Mus musculus Kif21b (Kinesin-like protein KIF21B)

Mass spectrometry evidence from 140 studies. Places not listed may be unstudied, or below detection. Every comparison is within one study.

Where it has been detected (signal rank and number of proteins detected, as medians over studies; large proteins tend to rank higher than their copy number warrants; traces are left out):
cortical neurons (Mus musculus with West Nile virus)	no. 390 of 4800 (1 study)
Th17 cells	no. 480 of 6000 (1 study)
primary neurons	no. 1000 of 9200 (1 study)
embryo head	no. 1000 of 7400 (1 study)
mixed forebrain culture	no. 690 of 3300 (1 study)
cortical neurons	no. 840 of 4900 (9 studies, middle half 400 to 1400)
embryonic cerebral cortex	no. 1000 of 6200 (2 studies)
neocortex	no. 960 of 5100 (1 study)
hippocampal neurons	no. 1300 of 7300 (2 studies, 720 to 1800)
retina	no. 1200 of 6100 (3 studies, 960 to 3700)
activated splenocytes	no. 1200 of 5000 (1 study)
blood myeloid cells	no. 1400 of 6000 (1 study)
cortico-hippocampal neurons	no. 1200 of 3800 (1 study)
lymph node T cells	no. 1700 of 7000 (1 study)
B16 cells	no. 1500 of 5600 (1 study)
femur	no. 1700 of 6200 (1 study)
forearm bone	no. 1800 of 6400 (1 study)
cerebral cortex	no. 1800 of 5600 (6 studies, 770 to 4800)
cultured hippocampal neurons	no. 1700 of 4400 (1 study)
calvaria	no. 1700 of 4600 (1 study)
naive CD4+ T cells	no. 1700 of 4200 (2 studies, 1600 to 1800)
pelvis	no. 2100 of 6100 (1 study)
Th2 cells	no. 2400 of 7200 (2 studies, 1400 to 3300)
inhibitory forebrain neurons	no. 1700 of 3800 (1 study)
spinal cord neural stem cells	no. 2100 of 5400 (1 study)
bone marrow neutrophils	no. 1900 of 4200 (1 study)
striatum	no. 2800 of 8300 (2 studies, 1700 to 3900)
B cells	no. 2600 of 6800 (2 studies, 1900 to 3200)
fibroblasts	no. 2300 of 4800 (1 study)
fetal liver HSPCs	no. 1900 of 3300 (1 study)
brain	no. 2600 of 5900 (13 studies, middle half 1500 to 3900)
lung fibroblasts	no. 2900 of 7100 (1 study)
activated CD4+ T cells	no. 2300 of 4600 (2 studies, 1600 to 3000)
naive CD8+ T cells	no. 2400 of 4700 (2 studies, 2300 to 2400)
brainstem	no. 2000 of 3300 (1 study)
induced regulatory T cells	no. 2200 of 3800 (1 study)
lung neutrophils	no. 2300 of 4200 (1 study)
cytotoxic T cells	no. 3000 of 6600 (5 studies, 2300 to 4000)
bone marrow pro/pre-B cells	no. 2400 of 4200 (1 study)
CD4+ T cells	no. 3300 of 7100 (6 studies, 2100 to 4200)
quadriceps muscle	no. 2500 of 4000 (1 study)
CD8+ T cells	no. 3200 of 6800 (10 studies, middle half 2800 to 3700)
T-cell blasts	no. 2600 of 4100 (1 study)
B16-F10 cells	no. 3500 of 7400 (1 study)
bone marrow-derived macrophages	no. 3500 of 7200 (2 studies, 2700 to 4300)
spleen B cells	no. 3200 of 5900 (2 studies, 3000 to 3400)
cancer-associated fibroblasts	no. 3100 of 5500 (1 study)
liver	no. 3200 of 5700 (9 studies, middle half 340 to 4400)
thymus	no. 3700 of 7800 (3 studies, 2300 to 4900)
cortical cultures (Mus musculus with Human alphaherpesvirus 1)	no. 2700 of 4100 (1 study)
T cells	no. 3500 of 6800 (2 studies, 3300 to 3800)
spinal cord macrophages	no. 3900 of 8400 (1 study)
prefrontal cortex	no. 3500 of 6300 (2 studies, 3100 to 3900)
hypothalamus	no. 3600 of 6000 (1 study)
blood progenitor cells	no. 4200 of 8300 (1 study)
γδT17 cells	no. 3600 of 6100 (1 study)
immortalized bone marrow-derived macrophages	no. 3300 of 4900 (1 study)
thalamus	no. 4500 of 8800 (1 study)
NIH-3T3 cells	no. 4000 of 6800 (2 studies, 3600 to 4400)
hepatoma cells	no. 4600 of 8600 (1 study)
microglia	no. 4100 of 6700 (2 studies, 3900 to 4200)
MutuDC cells	no. 4100 of 6400 (1 study)
cultured microglia	no. 4400 of 7000 (1 study)
proximal colon	no. 4100 of 5900 (1 study)
ML-1 cells	no. 4500 of 7100 (1 study)
spleen	no. 4700 of 7600 (2 studies, 4200 to 5300)
IMG microglial cells	no. 4800 of 7700 (2 studies, 4700 to 5000)
round spermatids	no. 4600 of 7000 (1 study)
BV-2 cells	no. 5200 of 8100 (1 study)
embryonic fibroblasts	no. 5300 of 7700 (1 study)
spinal cord stem cell cultures	no. 5300 of 7700 (1 study)
kidney	no. 6400 of 11000 (1 study)

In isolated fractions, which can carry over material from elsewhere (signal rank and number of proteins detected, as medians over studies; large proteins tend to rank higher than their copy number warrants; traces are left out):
embryonic fibroblasts, chromatin gradient fraction 4	no. 110 of 1900 (1 study)
embryonic fibroblasts, chromatin gradient fraction 3	no. 200 of 990 (1 study)
embryonic fibroblasts, chromatin gradient fraction 2	no. 300 of 1900 (1 study)
cortical neuron neurites, neurites	no. 630 of 4500 (1 study)
cortical neurons, membranes	no. 510 of 2100 (1 study)
primary hepatocytes, culture medium	no. 660 of 2900 (1 study)
frontal cortex, synaptosomes	no. 710 of 3000 (1 study)
cortical neuron soma, soma	no. 990 of 5800 (1 study)
inferior colliculus, synaptosome-enriched P2 fraction	no. 1100 of 4700 (1 study)
striatum, synaptosomes	no. 1700 of 7800 (1 study)
cerebral cortex, synaptoneurosomes	no. 2000 of 8600 (1 study)

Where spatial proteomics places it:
actin-binding proteins	cortical neurons

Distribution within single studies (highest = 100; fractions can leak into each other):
cerebral cortex 100, hippocampus 59, cerebellum 17
brain 100, kidney 48, liver 46
fractions of neural stem cells: cytosol 100, whole 80, nucleus 33

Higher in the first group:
primary B cells from mouse lymph nodes | MYCi361 vs untreated, both activated | 3-fold (n=3)
splenic CD23+ B cells from mice, purified and stimulated in vitro | TLR9 ligand added vs none, in wild-type B cells stimulated with anti-IgM and anti-CD40 | 1.8-fold (n=4)
splenic CD23+ B cells from mice, purified and stimulated in vitro | TLR9 ligand added vs none, in Rock1 knockout B cells stimulated with anti-IgM and anti-CD40 | 1.7-fold (n=4)
primary hepatocytes isolated from mouse liver, cultured | Lrrc58 siRNA B vs scramble siRNA | 1.5-fold (n=5)
neutrophils differentiated from mouse Hoxb8 cells for 4 days vs mouse Hoxb8 cell-derived progenitors, before differentiation | day 4 neutrophils vs day 0 progenitors, control cells | 1.6-fold (n=3)
neocortex lysate of CD-1 mice | E15.5 vs E14 | 1.6-fold (n=3)
sorted male germ cells from mouse testis | zygotene vs leptotene spermatocytes | 1.7-fold (n=3)

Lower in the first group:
primary B cells from mouse lymph nodes, activated in culture | LPS + IL-4 stimulation vs naive | 3.8-fold (n=3)
primary B cells from mouse lymph nodes | activated vs naive | 6.1-fold (n=3)
CD19+ B cells sorted from lymph nodes of adult C57BL/6 mice | LPS and IL-4 (24 h) vs naive | 2.8-fold (n=3)
B cells purified from lymph nodes of adult C57BL/6 mice | anti-CD40 (40 h) vs naive | 2.8-fold (n=3)
B cells purified from lymph nodes of adult C57BL/6 mice | anti-CD40 + IL-4 (40 h) vs naive | 5.7-fold (n=3)
B cells purified from lymph nodes of adult C57BL/6 mice | anti-IgM (40 h) vs naive | 5.9-fold (n=3)
B cells purified from lymph nodes of adult C57BL/6 mice | anti-IgM + anti-CD40 (40 h) vs naive | 3.6-fold (n=3); this study has 2 more such comparisons
bone marrow-derived macrophages differentiated in vitro with M-CSF from C57BL/6J mice | LPS plus dexamethasone vs LPS alone (24 h) | 1.6-fold (n=4)
brain of C57BL/6J mice | 4 weeks vs 1 week of age | 9.2-fold (n=9)
primary CD4+ T cells from mice transduced with an empty vector | CD3/CD28 activation for 24 h vs non-stimulated, empty vector | 2-fold (n=4)
primary CD4+ T cells from mice transduced with an empty vector | CD3/CD28 activation for 48 h vs non-stimulated, empty vector | 3-fold (n=4)
CD8+ T cells from wild-type mice | CD3/CD28 stimulation for 48 h vs not stimulated, Foxk1 knockout | 1.7-fold (n=4)
EpCAM+ colonic epithelial cells sorted from distal colon of C57BL/6 mice | wild-type C. rodentium-attached cells (6 dpi) vs uninfected | 1.7-fold (n=3)
EpCAM+ colonic epithelial cells sorted from distal colon of C57BL/6 mice | CRM12 C. rodentium-attached cells (6 dpi) vs uninfected | 1.8-fold (n=3)
corpus callosum of mice | lysolecithin lesion at 7 dpi vs no injection | quantified only in 0 dpi control (n=4)
mouse EPP2 pancreatic cancer cells with doxycycline-induced Cas9 | 50 nM rapamycin (40 h) vs DMSO in Ctu1 knockout cells | 3-fold (n=5)
mouse EPP2 pancreatic cancer cells with doxycycline-induced Cas9 | 50 nM rapamycin (40 h) vs DMSO in Elp3 knockout cells | 2.8-fold (n=5)
quiescent primary lung fibroblasts from mice, grown to confluence in culture | 32 °C vs 37 °C, both in 350 mOsm/l medium | 1.5-fold (n=2)
cultured primary mouse mast cells | IgE and IL-4 vs untreated | 2.2-fold (n=4)
cultured primary mouse mast cells | IL-4 and IL-33 vs untreated | 2.4-fold (n=4)
cultured primary mouse mast cells | IgE, IL-4 and IL-33 vs untreated | 3.9-fold (n=4)
spleen of C57BL/6J mice | 4 weeks vs 1 week of age | 2.1-fold (n=10)

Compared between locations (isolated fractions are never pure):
Mus musculus | brain capillary fraction vs whole brain lysate | 3.7-fold lower (n=4)
Mus musculus | GFP-positive interneurons vs GFP-negative cells, both sham | 3.4-fold higher (n=6)
Mus musculus | kidney vs brain | 2.1-fold lower (n=2)
Mus musculus | liver vs brain | 2.2-fold lower (n=2)
mouse neural stem cells | nucleus vs whole cell input | 2.4-fold lower (n=4)
mouse neural stem cells | nucleus vs cytosol | 3-fold lower (n=4)

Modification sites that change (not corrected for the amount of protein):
S1150 phosphorylation (Q9QXL1): mouse Ba/F3 pro-B cells expressing JAK2 V617F | Ybx1 shRNA knockdown vs non-targeting shRNA | 1.6-fold lower (n=4)
S1150 phosphorylation (Q9QXL1): ULK1/ULK2 double knockout mouse embryonic fibroblasts | HBSS starvation (1 h) vs fed DMEM, in ULK1-re-expressing cells | 2.2-fold higher (n=5)
S1150 phosphorylation (Q9QXL1): quiescent primary lung fibroblasts from mice, grown to confluence in culture | 32 °C vs 37 °C, both in 350 mOsm/l medium | 1.4-fold lower (n=2)
S1168 phosphorylation (Q9QXL1): ULK1/ULK2 double knockout mouse embryonic fibroblasts | HBSS starvation (1 h) vs fed DMEM, in ULK1-re-expressing cells | 2.4-fold higher (n=5)
S1168 phosphorylation (Q9QXL1): mouse embryonic stem cells (E14TG2a) differentiated towards epiblast-like cells | 72 h of epiblast-like cell induction vs untreated | 5-fold higher (n=4)
S1217 phosphorylation (Q9QXL1): mouse Ba/F3 pro-B cells expressing JAK2 V617F | Ybx1 shRNA knockdown vs non-targeting shRNA | 1.9-fold lower (n=4)
S1217 phosphorylation (Q9QXL1): ULK1/ULK2 double knockout mouse embryonic fibroblasts | HBSS starvation (1 h) vs fed DMEM, in ULK1-re-expressing cells | 2.5-fold higher (n=5)
S1217 phosphorylation (Q9QXL1): quiescent primary lung fibroblasts from mice, grown to confluence in culture | 450 mOsm/l medium vs 350 mOsm/l control, both at 37 °C | 1.3-fold lower (n=2)
S1217 phosphorylation (Q9QXL1): quiescent primary lung fibroblasts from mice, grown to confluence in culture | 32 °C vs 37 °C, both in 350 mOsm/l medium | 1.5-fold lower (n=2)
S906 phosphorylation (Q9QXL1): cultured hippocampal neurons from mouse embryos (DIV21) | high KCl (56 mM, 5 min) vs low KCl (5.6 mM, 5 min) | 2.6-fold higher (n=4)
S908 phosphorylation (Q9QXL1): cultured hippocampal neurons from mouse embryos (DIV21) | high KCl (56 mM, 5 min) vs low KCl (5.6 mM, 5 min) | 2.7-fold higher (n=4)